# Cathepsin B (CTSB), Callithrix jacchus

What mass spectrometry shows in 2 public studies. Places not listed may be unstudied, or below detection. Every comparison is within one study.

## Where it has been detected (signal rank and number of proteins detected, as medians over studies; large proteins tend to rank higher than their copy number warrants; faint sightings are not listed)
- testicular peritubular cells — no. 170 of 2200 (1 study)
- testis — no. 600 of 2500 (1 study)

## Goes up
- immortalized marmoset testicular peritubular cells (iMKTPC) in culture | bleomycin (25 µg/ml, 24 h, analysed after 10 days) vs DMSO vehicle | 1.7x (n=4)